**Proteome of human LNCaP prostate cancer cells expressing eGFP-tagged androgen receptor, 24 h after vehicle in androgen-depleted medium (1 to 427 of 3418)**

LNCaP is an androgen-dependent human prostate adenocarcinoma cell line. Here the cells also stably express wild-type androgen receptor fused to eGFP. The cells were starved of steroids for two days in medium with charcoal-stripped serum, then given vehicle alone for 24 h, as the control for treatment with the androgen dihydrotestosterone. Whole cells were lysed in SDS and digested for label-free quantification.

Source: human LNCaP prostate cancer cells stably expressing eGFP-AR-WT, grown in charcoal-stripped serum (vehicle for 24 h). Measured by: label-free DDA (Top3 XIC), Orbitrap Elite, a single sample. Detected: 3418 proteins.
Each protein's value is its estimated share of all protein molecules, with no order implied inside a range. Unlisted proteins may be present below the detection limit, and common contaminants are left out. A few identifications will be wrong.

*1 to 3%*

| gene | protein name |
| --- | --- |
| ACTB | Actin, cytoplasmic 1 |
| GAPDH | Glyceraldehyde-3-phosphate dehydrogenase |
| HSP90AB1 | Heat shock protein HSP 90-beta |
| HSPA8 | Heat shock cognate 71 kDa protein |
| HSPD1 | 60 kDa heat shock protein, mitochondrial |

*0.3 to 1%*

| gene name | description |
| --- | --- |
| ALDOA | Fructose-bisphosphate aldolase A |
| ATP1A1 | Sodium/potassium-transporting ATPase subunit alpha-1 |
| ATP5F1A | ATP synthase F(1) complex subunit alpha, mitochondrial |
| ATP5F1B | ATP synthase F(1) complex subunit beta, mitochondrial |
| CALR | Calreticulin |
| CKB | Creatine kinase B-type |
| CLTC | Clathrin heavy chain 1 |
| CSE1L | Exportin-2 |
| EEF2 | Elongation factor 2 |
| ENO1 | Alpha-enolase |
| FASN | Fatty acid synthase |
| H1-4 | Histone H1.4 |
| H2AC20 | Histone H2A type 2-C |
| H2AZ2 | Histone H2A.V |
| H2BC21 | Histone H2B type 2-E |
| H3C1 | Histone H3.1 |
| H4C1 | Histone H4 |
| HNRNPA2B1 | Heterogeneous nuclear ribonucleoproteins A2/B1 |
| HNRNPK | Heterogeneous nuclear ribonucleoprotein K |
| HNRNPM | Heterogeneous nuclear ribonucleoprotein M |
| HNRNPU | Heterogeneous nuclear ribonucleoprotein U |
| HSP90B1 | Endoplasmin |
| HSPA5 | Endoplasmic reticulum chaperone BiP |
| HSPA9 | Stress-70 protein, mitochondrial |
| HSPE1 | 10 kDa heat shock protein, mitochondrial |
| KRT18 | Keratin, type I cytoskeletal 18 |
| KRT8 | Keratin, type II cytoskeletal 8 |
| LDHA | L-lactate dehydrogenase A chain |
| MAOA | Amine oxidase [flavin-containing] A |
| MDH2 | Malate dehydrogenase, mitochondrial |
| MYH9 | Myosin-9 |
| NCL | Nucleolin |
| NPM1 | Nucleophosmin |
| P4HB | Protein disulfide-isomerase |
| PDIA3 | Protein disulfide-isomerase A3 |
| PGK1 | Phosphoglycerate kinase 1 |
| PHGDH | D-3-phosphoglycerate dehydrogenase |
| PKM | Pyruvate kinase PKM |
| PPIA | Peptidyl-prolyl cis-trans isomerase A |
| PRDX1 | Peroxiredoxin-1 |
| PRKDC | DNA-dependent protein kinase catalytic subunit |
| RPS27A | Ubiquitin-ribosomal protein eS31 fusion protein |
| SLC25A5 | ADP/ATP translocase 2 |
| TPI1 | Triosephosphate isomerase |
| TUBA1C | Tubulin alpha-1C chain |
| TUBB4B | Tubulin beta-4B chain |
| VCP | Transitional endoplasmic reticulum ATPase |

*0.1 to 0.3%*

| gene | protein |
| --- | --- |
| AARS1 | Alanine--tRNA ligase, cytoplasmic |
| ACADVL | Very long-chain specific acyl-CoA dehydrogenase, mitochondrial |
| ACAT1 | Acetyl-CoA acetyltransferase, mitochondrial |
| ACO2 | Aconitate hydratase, mitochondrial |
| ACTBL2 | Beta-actin-like protein 2 |
| ACTN4 | Alpha-actinin-4 |
| AFG3L2 | Mitochondrial inner membrane m-AAA protease component AFG3L2 |
| AHCY | Adenosylhomocysteinase |
| ATIC | Bifunctional purine biosynthesis protein ATIC |
| ATP2A2 | Sarcoplasmic/endoplasmic reticulum calcium ATPase 2 |
| ATP2B1 | Plasma membrane calcium-transporting ATPase 1 |
| C1QBP | Complement component 1 Q subcomponent-binding protein, mitochondrial |
| CAND1 | Cullin-associated NEDD8-dissociated protein 1 |
| CANX | Calnexin |
| CAT | Catalase |
| CCT2 | T-complex protein 1 subunit beta |
| CCT3 | T-complex protein 1 subunit gamma |
| CCT4 | T-complex protein 1 subunit delta |
| CCT5 | T-complex protein 1 subunit epsilon |
| CCT7 | T-complex protein 1 subunit eta |
| CCT8 | T-complex protein 1 subunit theta |
| CFL1 | Cofilin-1 |
| CNDP2 | Cytosolic non-specific dipeptidase |
| CS | Citrate synthase, mitochondrial |
| CTNNA1 | Catenin alpha-1 |
| CTSD | Cathepsin D |
| DDX17 | Probable ATP-dependent RNA helicase DDX17 |
| DHX9 | ATP-dependent RNA helicase A |
| DLD | Dihydrolipoyl dehydrogenase, mitochondrial |
| DYNC1H1 | Cytoplasmic dynein 1 heavy chain 1 |
| ECH1 | Delta(3,5)-Delta(2,4)-dienoyl-CoA isomerase, mitochondrial |
| EEF1A1 | Elongation factor 1-alpha 1 |
| EEF1D | Elongation factor 1-delta |
| EEF1G | Elongation factor 1-gamma |
| EIF4A1 | Eukaryotic initiation factor 4A-I |
| EIF4G1 | Eukaryotic translation initiation factor 4 gamma 1 |
| EIF5A | Eukaryotic translation initiation factor 5A-1 |
| EPRS1 | Bifunctional glutamate/proline--tRNA ligase |
| ETFA | Electron transfer flavoprotein subunit alpha, mitochondrial |
| ETFB | Electron transfer flavoprotein subunit beta |
| FH | Fumarate hydratase, mitochondrial |
| FKBP4 | Peptidyl-prolyl cis-trans isomerase FKBP4 |
| FLNA | Filamin-A |
| FLNB | Filamin-B |
| FOLH1 | Glutamate carboxypeptidase 2 |
| GCN1 | Stalled ribosome sensor GCN1 |
| GDI2 | Rab GDP dissociation inhibitor beta |
| GLO1 | Lactoylglutathione lyase |
| GOT2 | Aspartate aminotransferase, mitochondrial |
| GPI | Glucose-6-phosphate isomerase |
| H1-5 | Histone H1.5 |
| HADHA | Trifunctional enzyme subunit alpha, mitochondrial |
| HNRNPA1 | Heterogeneous nuclear ribonucleoprotein A1 |
| HNRNPA3 | Heterogeneous nuclear ribonucleoprotein A3 |
| HNRNPC | Heterogeneous nuclear ribonucleoproteins C1/C2 |
| HNRNPD | Heterogeneous nuclear ribonucleoprotein D0 |
| HNRNPH1 | Heterogeneous nuclear ribonucleoprotein H |
| HNRNPL | Heterogeneous nuclear ribonucleoprotein L |
| HSD17B10 | 3-hydroxyacyl-CoA dehydrogenase type-2 |
| HSP90AA1 | Heat shock protein HSP 90-alpha |
| HSPA1B | Heat shock 70 kDa protein 1B |
| HSPA4 | Heat shock 70 kDa protein 4 |
| HSPB1 | Heat shock protein beta-1 |
| HYOU1 | Hypoxia up-regulated protein 1 |
| IDH1 | Isocitrate dehydrogenase [NADP] cytoplasmic |
| IDH2 | Isocitrate dehydrogenase [NADP], mitochondrial |
| IGF2R | Cation-independent mannose-6-phosphate receptor |
| ILF2 | Interleukin enhancer-binding factor 2 |
| ILF3 | Interleukin enhancer-binding factor 3 |
| JUP | Junction plakoglobin |
| KHSRP | Far upstream element-binding protein 2 |
| LDHB | L-lactate dehydrogenase B chain |
| LMNA | Prelamin-A/C |
| LMNB1 | Lamin-B1 |
| LONP1 | Lon protease homolog, mitochondrial |
| LRPPRC | Leucine-rich PPR motif-containing protein, mitochondrial |
| MACROH2A1 | Core histone macro-H2A.1 |
| MAP1B | Microtubule-associated protein 1B |
| MATR3 | Matrin-3 |
| MME | Neprilysin |
| MTDH | Protein LYRIC |
| MTHFD1 | C-1-tetrahydrofolate synthase, cytoplasmic |
| MYH10 | Myosin-10 |
| MYO6 | Unconventional myosin-VI |
| NME2 | Nucleoside diphosphate kinase B |
| NONO | Non-POU domain-containing octamer-binding protein |
| NUMA1 | Nuclear mitotic apparatus protein 1 |
| PA2G4 | Proliferation-associated protein 2G4 |
| PABPC1 | Polyadenylate-binding protein 1 |
| PAICS | Bifunctional phosphoribosylaminoimidazole carboxylase/phosphoribosylaminoimidazole succinocarboxamide synthetase |
| PARK7 | Parkinson disease protein 7 |
| PARP1 | Poly [ADP-ribose] polymerase 1 |
| PCBP1 | Poly(rC)-binding protein 1 |
| PCBP2 | Poly(rC)-binding protein 2 |
| PCK2 | Phosphoenolpyruvate carboxykinase [GTP], mitochondrial |
| PCNA | Proliferating cell nuclear antigen |
| PDIA4 | Protein disulfide-isomerase A4 |
| PEBP1 | Phosphatidylethanolamine-binding protein 1 |
| PFN1 | Profilin-1 |
| PGD | 6-phosphogluconate dehydrogenase, decarboxylating |
| PHB1 | Prohibitin 1 |
| PHB2 | Prohibitin-2 |
| PLEC | Plectin |
| PPIB | Peptidyl-prolyl cis-trans isomerase B |
| PRDX2 | Peroxiredoxin-2 |
| PRDX3 | Thioredoxin-dependent peroxide reductase, mitochondrial |
| PRDX6 | Peroxiredoxin-6 |
| PRKCSH | Glucosidase 2 subunit beta |
| RACK1 | Small ribosomal subunit protein RACK1 |
| RAN | GTP-binding nuclear protein Ran |
| RPL12 | Large ribosomal subunit protein uL11 |
| RPL3 | Large ribosomal subunit protein uL3 |
| RPL4 | Large ribosomal subunit protein uL4 |
| RPL6 | Large ribosomal subunit protein eL6 |
| RPL7A | Large ribosomal subunit protein eL8 |
| RPLP0 | Large ribosomal subunit protein uL10 |
| RPN1 | Dolichyl-diphosphooligosaccharide--protein glycosyltransferase subunit 1 |
| RPN2 | Dolichyl-diphosphooligosaccharide--protein glycosyltransferase subunit 2 |
| RPS11 | Small ribosomal subunit protein uS17 |
| RPS2 | Small ribosomal subunit protein uS5 |
| RPS3 | Small ribosomal subunit protein uS3 |
| RPS4X | Small ribosomal subunit protein eS4, X isoform |
| RPS8 | Small ribosomal subunit protein eS8 |
| RPS9 | Small ribosomal subunit protein uS4 |
| RPSA | Small ribosomal subunit protein uS2 |
| RRBP1 | Ribosome-binding protein 1 |
| SARS2 | Serine--tRNA ligase, mitochondrial |
| SELENBP1 | Methanethiol oxidase |
| SET | Protein SET |
| SF3B3 | Splicing factor 3B subunit 3 |
| SFPQ | Splicing factor, proline- and glutamine-rich |
| SHMT2 | Serine hydroxymethyltransferase, mitochondrial |
| SLC25A3 | Solute carrier family 25 member 3 |
| SND1 | Staphylococcal nuclease domain-containing protein 1 |
| SOD1 | Superoxide dismutase [Cu-Zn] |
| SORD | Sorbitol dehydrogenase |
| STIP1 | Stress-induced-phosphoprotein 1 |
| SYNCRIP | Heterogeneous nuclear ribonucleoprotein Q |
| TALDO1 | Transaldolase |
| TARS1 | Threonine--tRNA ligase 1, cytoplasmic |
| TCP1 | T-complex protein 1 subunit alpha |
| TKT | Transketolase |
| TRIM28 | Transcription intermediary factor 1-beta |
| TRMT112 | Multifunctional methyltransferase subunit TRM112-like protein |
| TUBB | Tubulin beta chain |
| TUFM | Elongation factor Tu, mitochondrial |
| TXN | Thioredoxin |
| UBA1 | Ubiquitin-like modifier-activating enzyme 1 |
| VDAC1 | Non-selective voltage-gated ion channel VDAC1 |
| VDAC2 | Non-selective voltage-gated ion channel VDAC2 |
| XRCC5 | X-ray repair cross-complementing protein 5 |
| XRCC6 | X-ray repair cross-complementing protein 6 |
| YWHAE | 14-3-3 protein epsilon |
| YWHAQ | 14-3-3 protein theta |
| YWHAZ | 14-3-3 protein zeta/delta |

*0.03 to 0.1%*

| symbol | protein |
| --- | --- |
| ACADSB | Short/branched chain specific acyl-CoA dehydrogenase, mitochondrial |
| ACLY | ATP-citrate synthase |
| ACSL1 | Long-chain-fatty-acid--CoA ligase 1 |
| ACTA1 | Actin, alpha skeletal muscle |
| AGK | Acylglycerol kinase, mitochondrial |
| AHNAK | Neuroblast differentiation-associated protein AHNAK |
| AIFM1 | Apoptosis-inducing factor 1, mitochondrial |
| AKR1A1 | Aldo-keto reductase family 1 member A1 |
| ALDH6A1 | Methylmalonate-semialdehyde/malonate-semialdehyde dehydrogenase [acylating], mitochondrial |
| ALDH9A1 | 4-trimethylaminobutyraldehyde dehydrogenase |
| ANK3 | Ankyrin-3 |
| ANP32A | Acidic leucine-rich nuclear phosphoprotein 32 family member A |
| ANP32B | Acidic leucine-rich nuclear phosphoprotein 32 family member B |
| AP1B1 | AP-1 complex subunit beta-1 |
| APEH | Acylamino-acid-releasing enzyme |
| APEX1 | DNA repair nuclease/redox regulator APEX1 |
| ARF1 | ADP-ribosylation factor 1 |
| ARHGDIA | Rho GDP-dissociation inhibitor 1 |
| ASPH | Aspartyl/asparaginyl beta-hydroxylase |
| ATP5F1D | ATP synthase F(1) complex subunit delta, mitochondrial |
| ATP5PO | ATP synthase peripheral stalk subunit OSCP, mitochondrial |
| BCLAF1 | Bcl-2-associated transcription factor 1 |
| CACYBP | Calcyclin-binding protein |
| CAP1 | Adenylyl cyclase-associated protein 1 |
| CBX3 | Chromobox protein homolog 3 |
| CCT6A | T-complex protein 1 subunit zeta |
| CHCHD2 | Coiled-coil-helix-coiled-coil-helix domain-containing protein 2 |
| CKAP4 | Cytoskeleton-associated protein 4 |
| CLIC1 | Chloride intracellular channel protein 1 |
| COPA | Coatomer subunit alpha |
| COPG1 | Coatomer subunit gamma-1 |
| CPNE3 | Copine-3 |
| CTNNB1 | Catenin beta-1 |
| CTNND1 | Catenin delta-1 |
| CYB5A | Cytochrome b5 |
| DARS1 | Aspartate--tRNA ligase, cytoplasmic |
| DBT | Lipoamide acyltransferase component of branched-chain alpha-keto acid dehydrogenase complex, mitochondrial |
| DDX1 | ATP-dependent RNA helicase DDX1 |
| DDX21 | Nucleolar RNA helicase 2 |
| DDX3X | ATP-dependent RNA helicase DDX3X |
| DDX5 | Probable ATP-dependent RNA helicase DDX5 |
| DHRS7 | Dehydrogenase/reductase SDR family member 7 |
| ECHS1 | Enoyl-CoA hydratase, mitochondrial |
| ECI1 | Enoyl-CoA delta isomerase 1, mitochondrial |
| EIF2S2 | Eukaryotic translation initiation factor 2 subunit 2 |
| EIF2S3 | Eukaryotic translation initiation factor 2 subunit 3 |
| EIF3A | Eukaryotic translation initiation factor 3 subunit A |
| EIF3B | Eukaryotic translation initiation factor 3 subunit B |
| EIF3C | Eukaryotic translation initiation factor 3 subunit C |
| EPHX1 | Epoxide hydrolase 1 |
| ERH | Enhancer of rudimentary homolog |
| FECH | Ferrochelatase, mitochondrial |
| FUBP1 | Far upstream element-binding protein 1 |
| FUS | RNA-binding protein FUS |
| GANAB | Neutral alpha-glucosidase AB |
| GARS1 | Glycine--tRNA ligase |
| GART | Trifunctional purine biosynthetic protein adenosine-3 |
| GATD3 | Glutamine amidotransferase-like class 1 domain-containing protein 3, mitochondrial |
| GFUS | GDP-L-fucose synthase |
| GGCT | Gamma-glutamylcyclotransferase |
| GLB1 | Beta-galactosidase |
| GLUD1 | Glutamate dehydrogenase 1, mitochondrial |
| GOLGB1 | Golgin subfamily B member 1 |
| GOT1 | Aspartate aminotransferase, cytoplasmic |
| GSPT1 | Eukaryotic peptide chain release factor GTP-binding subunit ERF3A |
| GSR | Glutathione reductase, mitochondrial |
| H1-2 | Histone H1.2 |
| HADHB | Trifunctional enzyme subunit beta, mitochondrial |
| HDGF | Hepatoma-derived growth factor |
| HEBP1 | Heme-binding protein 1 |
| HINT1 | Adenosine 5'-monophosphoramidase HINT1 |
| HK1 | Hexokinase-1 |
| HNRNPF | Heterogeneous nuclear ribonucleoprotein F |
| HNRNPR | Heterogeneous nuclear ribonucleoprotein R |
| HNRNPUL2 | Heterogeneous nuclear ribonucleoprotein U-like protein 2 |
| HSD17B4 | Peroxisomal multifunctional enzyme type 2 |
| HSPH1 | Heat shock protein 105 kDa |
| HUWE1 | E3 ubiquitin-protein ligase HUWE1 |
| IARS1 | Isoleucine--tRNA ligase, cytoplasmic |
| IMMT | MICOS complex subunit MIC60 |
| IMPDH2 | Inosine-5'-monophosphate dehydrogenase 2 |
| ITGB1 | Integrin beta-1 |
| KIF5B | Kinesin-1 heavy chain |
| KPNB1 | Importin subunit beta-1 |
| KTN1 | Kinectin |
| LAP3 | Cytosol aminopeptidase |
| LARS1 | Leucine--tRNA ligase, cytoplasmic |
| LIMCH1 | LIM and calponin homology domains-containing protein 1 |
| LMNB2 | Lamin-B2 |
| MAP4 | Microtubule-associated protein 4 |
| MDH1 | Malate dehydrogenase, cytoplasmic |
| MIA3 | Transport and Golgi organization protein 1 homolog |
| MIF | Macrophage migration inhibitory factor |
| MRPL13 | Large ribosomal subunit protein uL13m |
| MTCH2 | Mitochondrial carrier homolog 2 |
| MYBBP1A | Myb-binding protein 1A |
| MYL6 | Myosin light polypeptide 6 |
| NAMPT | Nicotinamide phosphoribosyltransferase |
| NARS1 | Asparagine--tRNA ligase, cytoplasmic |
| NDUFS1 | NADH-ubiquinone oxidoreductase 75 kDa subunit, mitochondrial |
| NME1 | Nucleoside diphosphate kinase A |
| NOP2 | 28S rRNA (cytosine(4447)-C(5))-methyltransferase |
| NOP56 | Nucleolar protein 56 |
| NOP58 | Nucleolar protein 58 |
| NPEPPS | Puromycin-sensitive aminopeptidase |
| NSF | Vesicle-fusing ATPase |
| OGDH | 2-oxoglutarate dehydrogenase complex component E1 |
| OXCT1 | Succinyl-CoA:3-ketoacid coenzyme A transferase 1, mitochondrial |
| PAK2 | Serine/threonine-protein kinase PAK 2 |
| PDCD6IP | Programmed cell death 6-interacting protein |
| PDHA1 | Pyruvate dehydrogenase E1 component subunit alpha, somatic form, mitochondrial |
| PDHB | Pyruvate dehydrogenase E1 component subunit beta, mitochondrial |
| PDIA6 | Protein disulfide-isomerase A6 |
| PGAM1 | Phosphoglycerate mutase 1 |
| PITRM1 | Presequence protease, mitochondrial |
| PPA1 | Inorganic pyrophosphatase |
| PPP2R1A | Serine/threonine-protein phosphatase 2A 65 kDa regulatory subunit A alpha isoform |
| PPP2R2A | Serine/threonine-protein phosphatase 2A 55 kDa regulatory subunit B alpha isoform |
| PRDX5 | Peroxiredoxin-5, mitochondrial |
| PRMT1 | Protein arginine N-methyltransferase 1 |
| PRPF19 | Pre-mRNA-processing factor 19 |
| PRPF8 | Pre-mRNA-processing-splicing factor 8 |
| PSAT1 | Phosphoserine aminotransferase |
| PSMA1 | Proteasome subunit alpha type-1 |
| PSMA5 | Proteasome subunit alpha type-5 |
| PSMA6 | Proteasome subunit alpha type-6 |
| PSMC5 | 26S proteasome regulatory subunit 8 |
| PSMD1 | 26S proteasome non-ATPase regulatory subunit 1 |
| PSMD2 | 26S proteasome non-ATPase regulatory subunit 2 |
| PTBP1 | Polypyrimidine tract-binding protein 1 |
| PTGES3 | Prostaglandin E synthase 3 |
| PTMA | Prothymosin alpha |
| PYCR1 | Pyrroline-5-carboxylate reductase 1, mitochondrial |
| RAB18 | Ras-related protein Rab-18 |
| RAB1A | Ras-related protein Rab-1A |
| RAB7A | Ras-related protein Rab-7a |
| RAC1 | Ras-related C3 botulinum toxin substrate 1 |
| RAD23B | UV excision repair protein RAD23 homolog B |
| RANBP2 | E3 SUMO-protein ligase RanBP2 |
| RBM14 | RNA-binding protein 14 |
| RBMX | RNA-binding motif protein, X chromosome |
| RDH11 | Retinol dehydrogenase 11 |
| RNMT | mRNA cap guanine-N(7) methyltransferase |
| RPL10A | Large ribosomal subunit protein uL1 |
| RPL11 | Large ribosomal subunit protein uL5 |
| RPL13A | Large ribosomal subunit protein uL13 |
| RPL14 | Large ribosomal subunit protein eL14 |
| RPL15 | Large ribosomal subunit protein eL15 |
| RPL18 | Large ribosomal subunit protein eL18 |
| RPL18A | Large ribosomal subunit protein eL20 |
| RPL23 | Large ribosomal subunit protein uL14 |
| RPL23A | Large ribosomal subunit protein uL23 |
| RPL24 | Large ribosomal subunit protein eL24 |
| RPL27A | Large ribosomal subunit protein uL15 |
| RPL28 | Large ribosomal subunit protein eL28 |
| RPL31 | Large ribosomal subunit protein eL31 |
| RPL5 | Large ribosomal subunit protein uL18 |
| RPL7 | Large ribosomal subunit protein uL30 |
| RPL8 | Large ribosomal subunit protein uL2 |
| RPP38 | Ribonuclease P protein subunit p38 |
| RPS12 | Small ribosomal subunit protein eS12 |
| RPS14 | Small ribosomal subunit protein uS11 |
| RPS15A | Small ribosomal subunit protein uS8 |
| RPS18 | Small ribosomal subunit protein uS13 |
| RPS19 | Small ribosomal subunit protein eS19 |
| RPS20 | Small ribosomal subunit protein uS10 |
| RPS27 | Small ribosomal subunit protein eS27 |
| RPS3A | Small ribosomal subunit protein eS1 |
| RPS5 | Small ribosomal subunit protein uS7 |
| RPS6 | Small ribosomal subunit protein eS6 |
| RSL1D1 | Ribosomal L1 domain-containing protein 1 |
| RTCB | RNA-splicing ligase RtcB homolog |
| SAFB | Scaffold attachment factor B1 |
| SCP2 | Sterol carrier protein 2 |
| SDHA | Succinate dehydrogenase [ubiquinone] flavoprotein subunit, mitochondrial |
| SERBP1 | SERPINE1 mRNA-binding protein 1 |
| SF3A1 | Splicing factor 3A subunit 1 |
| SF3B1 | Splicing factor 3B subunit 1 |
| SF3B2 | Splicing factor 3B subunit 2 |
| SFXN1 | Sideroflexin-1 |
| SLC25A1 | Tricarboxylate transport protein, mitochondrial |
| SLC25A11 | Mitochondrial 2-oxoglutarate/malate carrier protein |
| SNRNP200 | U5 small nuclear ribonucleoprotein 200 kDa helicase |
| SPTAN1 | Spectrin alpha chain, non-erythrocytic 1 |
| SPTBN2 | Spectrin beta chain, non-erythrocytic 2 |
| SRSF1 | Serine/arginine-rich splicing factor 1 |
| SRSF3 | Serine/arginine-rich splicing factor 3 |
| SRSF6 | Serine/arginine-rich splicing factor 6 |
| SSB | Lupus La protein |
| SSBP1 | Single-stranded DNA-binding protein, mitochondrial |
| ST13 | Hsc70-interacting protein |
| STOML2 | Stomatin-like protein 2, mitochondrial |
| SUCLG2 | Succinate--CoA ligase [GDP-forming] subunit beta, mitochondrial |
| TBK1 | Serine/threonine-protein kinase TBK1 |
| TFRC | Transferrin receptor protein 1 |
| THRAP3 | Thyroid hormone receptor-associated protein 3 |
| TLN1 | Talin-1 |
| TMPO | Lamina-associated polypeptide 2, isoform alpha |
| TOP1 | DNA topoisomerase 1 |
| TOP2B | DNA topoisomerase 2-beta |
| TPR | Nucleoprotein TPR |
| TRAP1 | Heat shock protein 75 kDa, mitochondrial |
| U2AF2 | Splicing factor U2AF 65 kDa subunit |
| UGDH | UDP-glucose 6-dehydrogenase |
| UGT2B17 | UDP-glucuronosyltransferase 2B17 |
| UQCRC1 | Cytochrome b-c1 complex subunit 1, mitochondrial |
| UQCRC2 | Cytochrome b-c1 complex subunit 2, mitochondrial |
| USO1 | General vesicular transport factor p115 |
| USP14 | Ubiquitin carboxyl-terminal hydrolase 14 |
| USP5 | Ubiquitin carboxyl-terminal hydrolase 5 |
| USP54 | Ubiquitin carboxyl-terminal hydrolase 54 |
| VARS1 | Valine--tRNA ligase |
| VCL | Vinculin |
| VDAC3 | Non-selective voltage-gated ion channel VDAC3 |
| WDR1 | WD repeat-containing protein 1 |
| YARS1 | Tyrosine--tRNA ligase, cytoplasmic |
| YBX1 | Y-box-binding protein 1 |
| YBX3 | Y-box-binding protein 3 |
| YWHAB | 14-3-3 protein beta/alpha |
| ZC3H11A | Zinc finger CCCH domain-containing protein 11A |

The most abundant proteins are typical of a cultured epithelial line: actin, tubulins, chaperones such as HSP90 and HSP60, and glycolytic enzymes. Keratins 8 and 18 reflect the simple luminal epithelial origin of these cells. Fatty acid synthase and monoamine oxidase A also rank high, both known as prominent proteins of androgen-responsive prostate cancer cells. The replicates are repeat injections of the same digest, not independent cultures.